Title: Bacillus subtilis yxaI (Uncharacterized protein YxaI) [P42108]

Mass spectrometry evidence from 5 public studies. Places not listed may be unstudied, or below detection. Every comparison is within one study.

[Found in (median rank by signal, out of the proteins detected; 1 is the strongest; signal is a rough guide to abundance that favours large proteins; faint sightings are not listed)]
- cultured cells	rank 660 of 1700 (4 studies, 480 to 1400)
- pellicle biofilm	rank 1500 of 2500 (1 study)

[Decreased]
- 3% ethanol (60 min) vs untreated, in Bacillus subtilis PY79 wild-type cells: 1.8x (n=3)
- 3% ethanol (60 min) vs untreated, in stressosome deletion strain, in Bacillus subtilis PY79 cells with clean deletion of rsbRA-rsbS and all other stressosome components: 1.5x (n=3)
- 3% ethanol (60 min) vs untreated, in rsbRA/rsbS stop-codon strain, in Bacillus subtilis PY79 cells with stop codons in rsbRA and rsbS and deletion of other stressosome components: 2.2x (n=3)
- 20 h vs 8 h of biofilm growth, in pellicle biofilm of Bacillus subtilis NCIB 3610: 3x (n=3)
- 32 h vs 8 h of biofilm growth, in pellicle biofilm of Bacillus subtilis NCIB 3610: 2.9x (n=3)